Oryza sativa Os12g0566400 – Os12g0566400 protein [Q0IMJ3]

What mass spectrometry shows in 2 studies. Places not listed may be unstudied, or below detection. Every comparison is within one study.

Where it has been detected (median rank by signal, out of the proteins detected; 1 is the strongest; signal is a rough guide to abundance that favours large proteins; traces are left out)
  seed: rank 2400 of 6000 (1 study)
  leaf: rank 3900 of 7700 (2 studies, 3500 to 4300)

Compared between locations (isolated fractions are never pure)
  seed vs leaf — Oryza sativa — 2.1x higher (n=3)